# Ins1 Insulin-1, Rattus norvegicus

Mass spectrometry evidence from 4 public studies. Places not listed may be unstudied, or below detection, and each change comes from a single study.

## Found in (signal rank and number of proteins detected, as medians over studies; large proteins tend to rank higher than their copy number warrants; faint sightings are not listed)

  INS-1 832/13 cells — no. 150 of 3200 (1 study)
  INS-1E cells — no. 240 of 6300 (2 studies, 2 to 480)
  INS-1 cells — no. 440 of 4600 (1 study)

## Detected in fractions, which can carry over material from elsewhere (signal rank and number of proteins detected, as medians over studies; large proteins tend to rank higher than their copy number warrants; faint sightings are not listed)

  INS-1E cells, membranes — no. 1 of 9300 (1 study)
  INS-1E cells, nucleus — no. 21 of 9300 (1 study)
  INS-1E cells, cytoplasm — no. 320 of 6800 (1 study)

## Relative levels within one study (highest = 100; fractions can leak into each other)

  fractions of INS-1E cells: membranes 100, whole 36, nucleus 26, cytoplasm 2

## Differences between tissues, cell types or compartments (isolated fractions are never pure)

  Rattus norvegicus INS-1E cells; cytoplasm vs total lysate: 23x lower (n=3)
  Rattus norvegicus INS-1E cells; membrane fraction vs total lysate: 2.3x higher (n=3)